## Escherichia coli ATP-dependent Clp protease ATP-binding subunit ClpX (clpX)

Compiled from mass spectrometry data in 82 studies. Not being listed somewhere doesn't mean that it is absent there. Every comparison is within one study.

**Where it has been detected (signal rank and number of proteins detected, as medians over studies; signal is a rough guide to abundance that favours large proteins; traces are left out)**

cultured cells (Escherichia coli with Piromyces finnis): no. 180 of 1600 (1 study)
cultured cells (Escherichia coli with Escherichia virus T7): no. 240 of 2700 (1 study)
cultured cells (Escherichia coli with Eggerthella lenta): no. 220 of 1300 (1 study)
cultured cells: no. 280 of 1600 (68 studies, middle half 230 to 390)
adhered cells: no. 240 of 1000 (1 study)
biofilm: no. 420 of 2100 (2 studies, 350 to 480)
cultured cells (Escherichia coli with Escherichia phage hildybeyeler): no. 490 of 2400 (1 study)
SNU-C5 cells (Homo sapiens with Escherichia coli): no. 4400 of 9100 (1 study)

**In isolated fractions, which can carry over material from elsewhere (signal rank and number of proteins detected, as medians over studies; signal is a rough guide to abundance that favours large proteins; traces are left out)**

cultured cells, membrane vesicles: no. 72 of 1500 (1 study)
cultured cells, membrane vesicles, gradient fraction 8: no. 84 of 2000 (1 study)
cultured cells, protein aggregates: no. 120 of 2400 (1 study)
cultured cells, membrane vesicles, gradient fraction 10: no. 87 of 1100 (1 study)
cultured cells, membrane vesicles, gradient fraction 7: no. 140 of 2000 (1 study)
cultured cells, membrane vesicles, gradient fraction 11: no. 150 of 1900 (1 study)
cultured cells, membranes: no. 210 of 2000 (1 study)
cultured cells, membrane vesicles, gradient fraction 6: no. 210 of 2000 (1 study)
culture medium (Escherichia phage lambda with Escherichia coli): no. 200 of 1500 (1 study)
cultured cells, soluble high molecular weight fraction: no. 250 of 1800 (1 study)
cultured cells, 20S particles: no. 200 of 1100 (1 study)
cultured cells, Tris/SDS-soluble fraction: no. 160 of 650 (1 study)
cultured cells, membrane vesicles, gradient fraction 5: no. 280 of 2000 (1 study)
cultured cells, membrane vesicles, gradient fraction 3: no. 270 of 1600 (1 study)
cultured cells, 40S particles: no. 220 of 1000 (1 study)
cultured cells, membrane vesicles, gradient fraction 4: no. 320 of 2000 (1 study)
cultured cells, OOPS interphase: no. 250 of 1100 (1 study)
cultured cells, 30S ribosomal particles: no. 260 of 1000 (1 study)
cultured cells, Tris/Triton X-100-soluble fraction: no. 240 of 820 (1 study)
cultured cells, inclusion bodies: no. 280 of 1100 (1 study)
cultured cells, insoluble fraction: no. 370 of 1900 (3 studies, 180 to 600)
cultured cells, soluble fraction: no. 410 of 2100 (1 study)

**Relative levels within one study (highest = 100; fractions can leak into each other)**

fractions of cultured cells: membrane vesicles 100, membrane vesicles, gradient fraction 8 96, membrane vesicles, gradient fraction 10 77, membrane vesicles, gradient fraction 7 68, down to membrane vesicles, gradient fraction 4 42
fractions of cultured cells: Tris/SDS-soluble fraction 100, Tris/Triton X-100-soluble fraction 69, Tris-soluble fraction 39

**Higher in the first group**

dnaKJ deletion vs wild type, in Escherichia coli MG1655 cells grown in LB: 2.2x (n=2)
dnaKJ and lon deletion vs wild type, in Escherichia coli MG1655 cells grown in LB: 2.7x (n=2)
90 min outgrowth vs stationary phase (0 min), in Escherichia coli K-12 cells growing in LB: 2.3x (n=2)
rpoB H526Y mutant vs wild type, in Escherichia coli MG1655 cultures grown to mid-log phase: 1.5x (n=3)
early stationary phase vs exponential phase, in OOPS interphase (protein-RNA adducts) from UV-cross-linked Escherichia coli K-12 DH5α cells grown in M9LB medium: 1.4x (n=3)
K4M-derived strains (cnFDH) vs K4e parent (psFDH), during mevalonate production, in formatotrophic engineered Escherichia coli strains carrying a mevalonate pathway plasmid, grown on formate and glucose: 1.8x (n=4)
K4M* strain vs K4e parental strain, during mevalonate production, in engineered formatotrophic Escherichia coli K4 strains carrying the mevalonate pathway plasmid: 1.7x (n=4)
evolved K4Me1 vs K4e parental strain, during mevalonate production, in engineered formatotrophic Escherichia coli K4 strains carrying the mevalonate pathway plasmid: 1.7x (n=4)
evolved K4Me2 vs K4e parental strain, during mevalonate production, in engineered formatotrophic Escherichia coli K4 strains carrying the mevalonate pathway plasmid: 2.3x (n=4)
evolved clones after 18 rounds of adaptive evolution vs starting unevolved strain, in engineered fermentation-deficient Escherichia coli CM15 strain expressing the rBOX fatty-alcohol pathway, grown on glucose in M9 medium: 2.7x (n=3)
EPEC-0 infection (2 h) vs uninfected, in human SNU-C5 colorectal cancer cells: 3.2x (n=2)
EPEC-1 infection (2 h) vs uninfected, in human SNU-C5 colorectal cancer cells: 15x (n=2)
EPEC-2 infection (2 h) vs uninfected, in human SNU-C5 colorectal cancer cells: 11x (n=2)
EPEC-1 TirAA infection (2 h) vs uninfected, in human SNU-C5 colorectal cancer cells: 18x (n=2)

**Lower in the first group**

periplasmic hGH production (PhoA signal peptide) vs empty vector, in Escherichia coli W3110 Δrha cells carrying a rhamnose-inducible expression vector, grown in LB: 1.8x (n=3)
carbon starvation (4 h in M9 salts without carbon) vs exponential growth in LB, in Escherichia coli K-12 cultures grown in LB: 1.9x (n=2)
5x rnpA49 amplification vs rnpA49 parent, both at 40 C, in Escherichia coli K-12 MG1655 cultures: 1.5x (n=2)
evolved K4Me1 vs K4e parental strain, in engineered formatotrophic Escherichia coli K4 strains: 2x (n=3)

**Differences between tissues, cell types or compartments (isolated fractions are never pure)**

Tris/Triton X-100-soluble fraction vs Tris-soluble fraction, in Escherichia coli K-12 MG1655 cells grown in LB to early stationary phase: 2.6x higher (n=3)
Tris/SDS-soluble fraction vs Tris-soluble fraction, in Escherichia coli K-12 MG1655 cells grown in LB to early stationary phase: 2.4x higher (n=3)